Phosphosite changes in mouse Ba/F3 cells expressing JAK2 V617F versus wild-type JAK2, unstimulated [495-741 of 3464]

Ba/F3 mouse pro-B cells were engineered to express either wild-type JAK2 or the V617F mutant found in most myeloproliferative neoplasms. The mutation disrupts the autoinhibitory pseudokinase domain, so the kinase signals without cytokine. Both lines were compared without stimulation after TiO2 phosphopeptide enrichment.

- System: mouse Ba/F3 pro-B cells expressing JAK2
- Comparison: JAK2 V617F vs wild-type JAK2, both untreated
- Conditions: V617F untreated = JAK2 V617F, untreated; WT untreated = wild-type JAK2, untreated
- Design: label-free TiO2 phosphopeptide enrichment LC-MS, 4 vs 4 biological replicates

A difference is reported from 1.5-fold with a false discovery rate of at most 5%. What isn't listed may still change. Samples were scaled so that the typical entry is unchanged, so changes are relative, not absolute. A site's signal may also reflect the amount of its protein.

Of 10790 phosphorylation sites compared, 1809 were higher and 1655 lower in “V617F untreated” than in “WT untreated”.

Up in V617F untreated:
FYN-binding protein 1 (Fyb1 S663) [O35601]: 4.8-fold; RELT-like protein 1 (Rell1 S162) [Q8K2J7]: 4.7-fold; S phase cyclin A-associated protein in the ER (Scaper S184) [F8VQ70]: 4.7-fold; Proline-rich AKT1 substrate 1 (Akt1s1 T247) [Q9D1F4]: 4.7-fold; TBC1 domain family member 4 (Tbc1d4 S761) [Q8BYJ6]: 4.7-fold; Dedicator of cytokinesis protein 2 (Dock2 S1729) [Q8C3J5]: 4.7-fold; Dedicator of cytokinesis protein 10 (Dock10 T1406) [Q8BZN6]: 4.6-fold; Denticleless protein homolog (Dtl S618) [Q3TLR7]: 4.6-fold; SLIT-ROBO Rho GTPase-activating protein 2 (Srgap2 S206) [Q91Z67]: 4.6-fold; Src kinase-associated phosphoprotein 2 (Skap2 S8) [Q3UND0]: 4.6-fold.
Sperm-associated antigen 5 (Spag5 S14) [Q7TME2]: 4.6-fold; Protein-associating with the carboxyl-terminal domain of ezrin (Scyl3 S435) [Q9DBQ7]: 4.5-fold; Signal recognition particle receptor subunit alpha (Srpra S296) [Q9DBG7]: 4.5-fold; 6-phosphofructo-2-kinase/fructose-2,6-bisphosphatase 2 (Pfkfb2 S486) [P70265]: 4.5-fold; Bcl-2-associated transcription factor 1 (Bclaf1 S196) [Q8K019]: 4.5-fold; AT-rich interactive domain-containing protein 4B (Arid4b S830) [A2CG63]: 4.4-fold; THO complex subunit 5 homolog (Thoc5 S312) [Q8BKT7]: 4.4-fold; Adhesion G-protein coupled receptor G1 (Adgrg1 S683) [Q8K209]: 4.4-fold; Centrosomal protein of 85 kDa (Cep85 S16) [Q8BMK0]: 4.4-fold; Atrophin-1 (Atn1 S77) [O35126]: 4.4-fold.
Chloride channel CLIC-like protein 1 (Clcc1 S429 and/or S433) [Q99LI2]: 4.4-fold; Leucine-rich repeat and calponin homology domain-containing protein 4 (Lrch4 S517) [Q921G6]: 4.4-fold; Serine/threonine-protein kinase RIO2 (Riok2 S484) [Q9CQS5]: 4.4-fold; Integrator complex subunit 6 (Ints6 S800) [Q6PCM2]: 4.4-fold; Capping protein-inhibiting regulator of actin dynamics (Cracd S1036) [Q5PR69]: 4.3-fold; Lamin-B1 (Lmnb1 S392) [P14733]: 4.3-fold; Forkhead box protein K1 (Foxk1 S225) [P42128]: 4.3-fold; Liprin-beta-1 (Ppfibp1 S961) [Q8C8U0]: 4.3-fold; TBC1 domain family member 4 (Tbc1d4 S814 and/or S817) [Q8BYJ6]: 4.3-fold; cAMP-dependent protein kinase type I-alpha regulatory subunit (Prkar1a S77) [Q9DBC7]: 4.3-fold.
OTU domain-containing protein 7B (Otud7b S471) [B2RUR8]: 4.3-fold; Cyclic AMP-dependent transcription factor ATF-7 (Atf7 S116) [Q8R0S1]: 4.2-fold; Neurofibromin (Nf1 S2819) [Q04690]: 4.2-fold; AP-4 complex accessory subunit RUSC2 (Rusc2 S770) [Q80U22]: 4.2-fold; ADP-ribosylation factor-binding protein GGA3 (Gga3 S559) [Q8BMI3]: 4.2-fold; Centrosomal protein of 170 kDa (Cep170 S922 and/or S925) [Q6A065]: 4.2-fold; Serine/threonine-protein kinase A-Raf (Araf T181) [P04627]: 4.2-fold; Branched-chain alpha-ketoacid dehydrogenase kinase (Bckdk S31) [O55028]: 4.2-fold; Capping protein-inhibiting regulator of actin dynamics (Cracd T1033) [Q5PR69]: 4.2-fold; Pericentriolar material 1 protein (Pcm1 S384) [Q9R0L6]: 4.2-fold.
Zinc finger matrin-type protein 1 (Zmat1 S179) [Q3V0C1]: 4.1-fold; Acyl-CoA-binding domain-containing protein 5 (Acbd5 S63) [Q5XG73]: 4.1-fold; Ccnt2 S549 [E9QAF8]: 4.1-fold; Ribosomal protein S6 kinase beta-2 (Rps6kb2 T420) [Q9Z1M4]: 4.1-fold; Ribosomal protein S6 kinase beta-2 (Rps6kb2 S416) [Q9Z1M4]: 4.1-fold; Calpastatin (Cast S303) [P51125]: 4.1-fold; Nuclear mitotic apparatus protein 1 (Numa1 S1771) [E9Q7G0]: 4.1-fold; SWI/SNF-related matrix-associated actin-dependent regulator of chromatin subfamily A containing DEAD/H box 1 (Smarcad1 S97) [Q04692]: 4.1-fold; Sequestosome-1 (Sqstm1 S363) [Q64337]: 4.1-fold; RB1-inducible coiled-coil protein 1 (Rb1cc1 S652) [Q9ESK9]: 4.1-fold.
NAD-dependent protein deacetylase sirtuin-1 (Sirt1 S527) [Q923E4]: 4.1-fold; WD repeat- and FYVE domain-containing protein 4 (Wdfy4 S24) [E9Q2M9]: 4-fold; Rho GTPase-activating protein 17 (Arhgap17 S625) [Q3UIA2]: 4-fold; Eukaryotic translation initiation factor 5B (Eif5b S183) [Q05D44]: 4-fold; Serine/threonine-protein kinase RIO2 (Riok2 S478) [Q9CQS5]: 4-fold; Choline-phosphate cytidylyltransferase B (Pcyt1b S319) [Q811Q9]: 4-fold; SWI/SNF-related matrix-associated actin-dependent regulator of chromatin subfamily A containing DEAD/H box 1 (Smarcad1 S127) [Q04692]: 4-fold; Atrophin-1 (Atn1 S79) [O35126]: 4-fold; Signal transducer and activator of transcription 3 (Stat3 S727) [P42227]: 4-fold; DDB1- and CUL4-associated factor 10 (Dcaf10 S57) [A2AKB9]: 4-fold.
Serine/arginine repetitive matrix protein 2 (Srrm2 S406) [Q8BTI8]: 3.9-fold; Eukaryotic translation initiation factor 4B (Eif4b S425) [Q8BGD9]: 3.9-fold.

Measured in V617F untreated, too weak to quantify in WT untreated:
Target of EGR1 protein 1 (Toe1 S352) [Q9D2E2]: 4/4 replicates; Nucleophosmin (Npm1 T198) [Q61937]: 4/4 replicates; Serine/arginine repetitive matrix protein 2 (Srrm2 T919) [Q8BTI8]: 4/4 replicates; Vacuolar protein sorting-associated protein 26B (Vps26b S334) [Q8C0E2]: 4/4 replicates; Biotin--protein ligase (Hlcs S73) [Q920N2]: 4/4 replicates; Eukaryotic translation initiation factor 4B (Eif4b T450) [Q8BGD9]: 4/4 replicates; Serine/arginine repetitive matrix protein 2 (Srrm2 S178) [Q8BTI8]: 4/4 replicates; Hemogen (Hemgn S103) [Q9ERZ0]: 4/4 replicates; Latexin (Lxn T27) [P70202]: 4/4 replicates; Lysine-specific demethylase 2B (Kdm2b T420) [Q6P1G2]: 4/4 replicates; 1-phosphatidylinositol 3-phosphate 5-kinase (Pikfyve S475) [Q9Z1T6]: 4/4 replicates; Myc box-dependent-interacting protein 1 (Bin1 S304) [O08539]: 4/4 replicates; Sequestosome-1 (Sqstm1 S276) [Q64337]: 4/4 replicates; Thyroid hormone receptor-associated protein 3 (Thrap3 S734) [Q569Z6]: 4/4 replicates; Microtubule-associated serine/threonine-protein kinase 2 (Mast2 S88) [Q60592]: 4/4 replicates; MHC class II regulatory factor RFX1 (Rfx1 T168) [P48377]: 4/4 replicates; BTB/POZ domain-containing protein 9 (Btbd9 T578) [Q8C726]: 4/4 replicates.
Polycomb group RING finger protein 6 (Pcgf6 S118) [Q99NA9]: 4/4 replicates; Trem-like transcript 1 protein (Treml1 T313) [Q8K558]: 4/4 replicates; Ribosomal protein S6 kinase alpha-1 (Rps6ka1 T348) [P18653]: 4/4 replicates; 5' exonuclease Apollo (Dclre1b S478) [Q8C7W7]: 4/4 replicates; SAM and SH3 domain-containing protein 3 (Sash3 S153) [Q8K352]: 4/4 replicates; Chromosome-associated kinesin KIF4 (Kif4 S811) [P33174]: 4/4 replicates; Treslin (Ticrr S1531) [Q8BQ33]: 4/4 replicates; Hemogen (Hemgn S241) [Q9ERZ0]: 4/4 replicates; DENN domain-containing protein 1C (Dennd1c S665) [Q8CFK6]: 4/4 replicates; Sodium/hydrogen exchanger 1 (Slc9a1 S603) [Q61165]: 4/4 replicates; Sodium/hydrogen exchanger 1 (Slc9a1 T607) [Q61165]: 4/4 replicates; Rho guanine nucleotide exchange factor 6 (Arhgef6 S639) [Q8K4I3]: 4/4 replicates; Protein CASC3 (Casc3 S34) [Q8K3W3]: 4/4 replicates; Nuclear factor interleukin-3-regulated protein (Nfil3 S182) [O08750]: 4/4 replicates; Serine/threonine-protein kinase D2 (Prkd2 S200) [Q8BZ03]: 4/4 replicates; Fanconi anemia group I protein homolog (Fanci S554 and/or S555 and/or T558) [Q8K368]: 4/4 replicates; Transcriptional regulator ATRX (Atrx S1232) [Q61687]: 4/4 replicates.
U3 small nucleolar RNA-associated protein 14 homolog B (Utp14b S443) [Q6EJB6]: 4/4 replicates; Peptidyl-prolyl cis-trans isomerase G (Ppig S694) [A2AR02]: 4/4 replicates; Jupiter microtubule associated homolog 1 (Jpt1 S92) [P97825]: 4/4 replicates; S1 RNA-binding domain-containing protein 1 (Srbd1 S174) [Q497V5]: 4/4 replicates; Unconventional myosin-XVIIIa (Myo18a S160) [Q9JMH9]: 4/4 replicates; TBC1 domain family, member 22B (Tbc1d22b S116) [Q80VE5]: 4/4 replicates; Splicing factor, suppressor of white-apricot homolog (Sfswap S883) [Q3USH5]: 4/4 replicates; Splicing factor, suppressor of white-apricot homolog (Sfswap S887) [Q3USH5]: 4/4 replicates; Protein capicua homolog (Cic T2192) [Q924A2]: 4/4 replicates; Zinc finger protein 592 (Znf592 S326) [Q8BHZ4]: 4/4 replicates; TATA element modulatory factor (Tmf1 S411) [B9EKI3]: 4/4 replicates; mRNA decay activator protein ZFP36L2 (Zfp36l2 S286) [P23949]: 4/4 replicates; CREB-regulated transcription coactivator 2 (Crtc2 S90) [Q3U182]: 4/4 replicates; Large ribosomal subunit protein uL30m (Mrpl30 S96) [Q9D7N6]: 4/4 replicates; Cell cycle progression protein 1 (Ccpg1 S187 and/or S189) [Q640L3]: 4/4 replicates; Lysine-specific demethylase 2B (Kdm2b S421) [Q6P1G2]: 4/4 replicates; Piezo-type mechanosensitive ion channel component 1 (Piezo1 S1390) [E2JF22]: 4/4 replicates.
Transcriptional repressor protein YY1 (Yy1 S184) [Q00899]: 4/4 replicates; Cytosolic purine 5'-nucleotidase (Nt5c2 S511) [Q3V1L4]: 4/4 replicates; Myc target protein 1 (Myct1 S90) [Q8R411]: 4/4 replicates; Activating transcription factor 7-interacting protein 1 (Atf7ip S593) [Q7TT18]: 4/4 replicates; Thyroid hormone receptor-associated protein 3 (Thrap3 S740) [Q569Z6]: 4/4 replicates; Cold shock domain-containing protein E1 (Csde1 S116) [Q91W50]: 4/4 replicates; Protein IWS1 homolog (Iws1 S198) [Q8C1D8]: 4/4 replicates; Histone acetyltransferase KAT6A (Kat6a S1115) [Q8BZ21]: 4/4 replicates; Dedicator of cytokinesis protein 2 (Dock2 S1686) [Q8C3J5]: 4/4 replicates; Protein FAM133B (Fam133b S82) [Q9CVI2]: 4/4 replicates; Chromodomain-helicase-DNA-binding protein 8 (Chd8 S555) [Q09XV5]: 4/4 replicates.

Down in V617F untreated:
DNA-binding protein Ikaros (Ikzf1 S63) [Q03267]: 4.4-fold; Zinc finger protein 638 (Znf638 S560 and/or S562) [Q61464]: 4.4-fold; Non-SMC condensin I complex, subunit G (Ncapg S965) [E9PWG6]: 4.4-fold; Transformer-2 protein homolog beta (Tra2b T201) [P62996]: 4.4-fold; Serine/arginine repetitive matrix protein 1 (Srrm1 S655) [Q52KI8]: 4.3-fold; Apoptosis inhibitor 5 (Api5 S464) [O35841]: 4.3-fold; Serine/arginine-rich splicing factor 10 (Srsf10 S160) [Q9R0U0]: 4.3-fold; Leucine-rich repeat flightless-interacting protein 1 (Lrrfip1 S284) [Q3UZ39]: 4.3-fold; Rho GTPase-activating protein 15 (Arhgap15 S72) [Q811M1]: 4.3-fold; Nuclear speckle splicing regulatory protein 1 (Nsrp1 S292) [Q5NCR9]: 4.3-fold; Large ribosomal subunit protein eL13 (Rpl13 S140) [P47963]: 4.3-fold; Signal-induced proliferation-associated 1-like protein 1 (Sipa1l1 S1234) [Q8C0T5]: 4.3-fold; Inner centromere protein (Incenp S91) [Q9WU62]: 4.3-fold.
Spectrin beta chain, non-erythrocytic 1 (Sptbn1 T2319) [Q62261]: 4.3-fold; TSC22 domain family protein 4 (Tsc22d4 S123) [Q9EQN3]: 4.2-fold; RNA-binding protein 27 (Rbm27 S120) [Q5SFM8]: 4.2-fold; Pre-mRNA-splicing factor CWC22 homolog (Cwc22 S91) [Q8C5N3]: 4.2-fold; Replication factor C subunit 1 (Rfc1 S189) [P35601]: 4.2-fold; RalBP1-associated Eps domain-containing protein 1 (Reps1 S482) [O54916]: 4.2-fold; Nucleosome assembly protein 1-like 4 (Nap1l4 S125) [Q78ZA7]: 4.2-fold; Treacle protein (Tcof1 S1242) [O08784]: 4.2-fold; High mobility group nucleosome-binding domain-containing protein 5 (Hmgn5 S167) [Q9JL35]: 4.2-fold; Serine/arginine repetitive matrix protein 2 (Srrm2 S850) [Q8BTI8]: 4.2-fold; Zinc finger protein 800 (Znf800 S318) [Q0VEE6]: 4.1-fold; DDB1- and CUL4-associated factor 8 (Dcaf8 S124) [Q8N7N5]: 4.1-fold; Zinc finger protein 646 (Zfp646 S523) [Q6NV66]: 4.1-fold.
STE20-like serine/threonine-protein kinase (Slk S341) [O54988]: 4.1-fold; Serine/threonine-protein phosphatase 2A 56 kDa regulatory subunit epsilon isoform (Ppp2r5e S34) [Q61151]: 4.1-fold; Matrin-3 (Matr3 Y597) [Q8K310]: 4.1-fold; Serine/arginine repetitive matrix protein 2 (Srrm2 S1455) [Q8BTI8]: 4.1-fold; Linker for activation of T-cells family member 1 (Lat S94) [O54957]: 4-fold; Serine/arginine repetitive matrix protein 2 (Srrm2 S1453) [Q8BTI8]: 4-fold; Semaphorin-6B (Sema6b S796) [O54951]: 4-fold; Plastin-2 (Lcp1 S257) [Q61233]: 4-fold; Serine/arginine repetitive matrix protein 2 (Srrm2 S851) [Q8BTI8]: 4-fold; Semaphorin-6B (Sema6b T710 and/or T714) [O54951]: 4-fold; General transcription factor 3C polypeptide 2 (Gtf3c2 S163) [Q8BL74]: 3.9-fold; Mediator of RNA polymerase II transcription subunit 12 (Med12 S699) [A2AGH6]: 3.9-fold; Serine/arginine repetitive matrix protein 2 (Srrm2 T1390) [Q8BTI8]: 3.9-fold.
Spectrin beta chain, non-erythrocytic 1 (Sptbn1 T2327) [Q62261]: 3.9-fold; Melanoma inhibitory activity protein 2 (Mia2 S1185) [Q91ZV0]: 3.9-fold; Serine/arginine repetitive matrix protein 1 (Srrm1 S657) [Q52KI8]: 3.9-fold; Reticulon-4 (Rtn4 S344) [Q99P72]: 3.9-fold; Serine/arginine repetitive matrix protein 2 (Srrm2 S1747) [Q8BTI8]: 3.8-fold; Proliferation marker protein Ki-67 (Mki67 S2649) [E9PVX6]: 3.8-fold; Protein flightless-1 homolog (Flii S436) [Q9JJ28]: 3.8-fold; Splicing factor, suppressor of white-apricot homolog (Sfswap S865) [Q3USH5]: 3.8-fold; Papillary Renal Cell carcinoma (Translocation-associated) (Prcc S157) [Q9EQC8]: 3.8-fold; Synaptotagmin-like protein 3 (Sytl3 S202) [Q99N48]: 3.8-fold; Heterogeneous nuclear ribonucleoprotein U-like protein 2 (Hnrnpul2 T163) [Q00PI9]: 3.8-fold; Zinc finger CCCH domain-containing protein 4 (Zc3h4 S917) [Q6ZPZ3]: 3.8-fold; RPA-interacting protein (Rpain S7) [Q9CWY9]: 3.8-fold.
Transcriptional regulator ATRX (Atrx S828 and/or S829) [Q61687]: 3.8-fold; Centrosomal protein of 55 kDa (Cep55 S23) [Q8BT07]: 3.8-fold; SLAIN motif-containing protein 2 (Slain2 S87) [Q8CI08]: 3.8-fold; 3'-5' exoribonuclease 1 (Eri1 S30) [Q7TMF2]: 3.7-fold; Mitogen-activated protein kinase kinase kinase 1 (Map3k1 S261) [P53349]: 3.7-fold; Rho family-interacting cell polarization regulator 2 (Ripor2 S369) [Q80U16]: 3.7-fold; La-related protein 1 (Larp1 S824) [Q6ZQ58]: 3.7-fold; PR domain zinc finger protein 2 (Prdm2 S735) [A2A7B5]: 3.7-fold; Epsin-1 (Epn1 S419) [Q80VP1]: 3.7-fold; Bcl-2-associated transcription factor 1 (Bclaf1 S183) [Q8K019]: 3.7-fold.

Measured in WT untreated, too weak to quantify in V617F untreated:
Tight junction protein ZO-3 (Tjp3 S103) [Q9QXY1]: 4/4 replicates; Proliferation marker protein Ki-67 (Mki67 S217) [E9PVX6]: 4/4 replicates; WD repeat-containing protein 76 (Wdr76 S195) [A6PWY4]: 4/4 replicates; RNA-binding protein 12 (Rbm12 S413) [Q8R4X3]: 4/4 replicates; Rsf1 S1225 and/or S1227 and/or S1230 [E9Q4Y2]: 4/4 replicates; Nuclear protein MDM1 (Mdm1 S555) [Q9D067]: 4/4 replicates; HMG box-containing protein 1 (Hbp1 S404) [Q8R316]: 4/4 replicates; Ashwin (Q922M7 T197): 4/4 replicates; Cell cycle and apoptosis regulator protein 2 (Ccar2 S674) [Q8VDP4]: 4/4 replicates; B-cell CLL/lymphoma 7 protein family member B (Bcl7b S134) [Q921K9]: 4/4 replicates; La-related protein 4 (Larp4 S638) [Q8BWW4]: 4/4 replicates; CLIP-associating protein 1 (Clasp1 S562) [Q80TV8]: 4/4 replicates; Bridging integrator 2 (Bin2 S408) [D3Z6Q9]: 4/4 replicates; Protein FRG1 (Frg1 S201) [P97376]: 4/4 replicates; Protein SHQ1 homolog (Shq1 S553) [Q7TMX5]: 4/4 replicates; Mitochondrial antiviral-signaling protein (Mavs S384) [Q8VCF0]: 4/4 replicates; Zinc finger CCCH domain-containing protein 13 (Zc3h13 S1259) [E9Q784]: 4/4 replicates.
Nucleoporin NUP35 (Nup35 T272) [Q8R4R6]: 4/4 replicates; Zinc finger and BTB domain containing 21 (Zbtb21 S422) [E9Q3R9]: 4/4 replicates; Fasciculation and elongation protein zeta-2 (Fez2 S200) [Q6TYB5]: 4/4 replicates; Ubiquitin carboxyl-terminal hydrolase 32 (Usp32 S1363) [F8VPZ3]: 4/4 replicates; Vacuolar protein sorting-associated protein 26B (Vps26b T325) [Q8C0E2]: 4/4 replicates; TRAF3-interacting protein 1 (Traf3ip1 S295) [Q149C2]: 4/4 replicates; Serine/arginine-rich splicing factor 4 (Srsf4 S403) [Q8VE97]: 4/4 replicates; E3 ubiquitin-protein ligase RBBP6 (Rbbp6 S855) [P97868]: 4/4 replicates; Sorbin and SH3 domain-containing protein 1 (Sorbs1 T51) [Q62417]: 4/4 replicates; E3 SUMO-protein ligase RanBP2 (Ranbp2 S1830 and/or S1831) [Q9ERU9]: 4/4 replicates; Nuclear migration protein nudC (Nudc T108) [O35685]: 4/4 replicates; Nucleophosmin (Npm1 S10) [Q61937]: 4/4 replicates; Paralemmin-1 (Palm S365) [Q9Z0P4]: 4/4 replicates; Pre-mRNA-processing factor 40 homolog A (Prpf40a T886) [Q9R1C7]: 4/4 replicates; Large subunit GTPase 1 homolog (Lsg1 S271) [Q3UM18]: 4/4 replicates; Pleckstrin homology domain-containing family G member 3 (Plekhg3 S736 and/or S737) [Q4VAC9]: 4/4 replicates; Coiled-coil domain-containing protein 85C (Ccdc85c S247) [E9Q6B2]: 4/4 replicates.
Nicotinamide/nicotinic acid mononucleotide adenylyltransferase 1 (Nmnat1 S137) [Q9EPA7]: 4/4 replicates; N-alpha-acetyltransferase 15, NatA auxiliary subunit (Naa15 S588) [Q80UM3]: 4/4 replicates; TBC1 domain family member 31 (Tbc1d31 S838) [Q6NXY1]: 4/4 replicates; MORC family CW-type zinc finger protein 3 (Morc3 S801) [F7BJB9]: 4/4 replicates; Thioredoxin-related transmembrane protein 1 (Tmx1 S260) [Q8VBT0]: 4/4 replicates; Chromatin-remodeling ATPase INO80 (Ino80 S13) [Q6ZPV2]: 4/4 replicates; Activating transcription factor 7-interacting protein 1 (Atf7ip S372) [Q7TT18]: 4/4 replicates; Dual specificity mitogen-activated protein kinase kinase 4 (Map2k4 T389) [P47809]: 4/4 replicates; Paired immunoglobulin-like type 2 receptor alpha (Pilra S246) [Q2YFS3]: 4/4 replicates; NSFL1 cofactor p47 (Nsfl1c S140) [Q9CZ44]: 4/4 replicates; Protein ELYS (Ahctf1 S1884) [Q8CJF7]: 4/4 replicates; Nuclear cap-binding protein subunit 3 (Ncbp3 T408) [Q8BZR9]: 4/4 replicates; Regulator of G-protein signaling 14 (Rgs14 S292) [P97492]: 4/4 replicates; Mitogen-activated protein kinase kinase kinase 8 (Map3k8 S141) [Q07174]: 4/4 replicates; Arginine/serine-rich protein PNISR (Pnisr S601) [A2AJT4]: 4/4 replicates; Serine/threonine-protein kinase tousled-like 2 (Tlk2 S73) [O55047]: 4/4 replicates; Zinc fingers and homeoboxes protein 1 (Zhx1 S639) [P70121]: 4/4 replicates.
Proliferation marker protein Ki-67 (Mki67 S765) [E9PVX6]: 4/4 replicates; COP9 signalosome complex subunit 3 (Cops3 S410) [O88543]: 4/4 replicates; YEATS domain-containing protein 2 (Yeats2 S462) [Q3TUF7]: 4/4 replicates; WD repeat-containing protein 3 (Wdr3 S252) [Q8BHB4]: 4/4 replicates; DNA-directed RNA polymerase III subunit RPC5 (Polr3e S162) [Q9CZT4]: 4/4 replicates; RNA exonuclease 1 homolog (Rexo1 S358) [Q7TT28]: 4/4 replicates; Pre-mRNA-processing factor 40 homolog A (Prpf40a T369) [Q9R1C7]: 4/4 replicates; Signal-induced proliferation-associated 1-like protein 1 (Sipa1l1 S1383) [Q8C0T5]: 4/4 replicates; Matrin-3 (Matr3 S14) [Q8K310]: 4/4 replicates; Transport and Golgi organization protein 1 homolog (Mia3 S1917) [Q8BI84]: 4/4 replicates.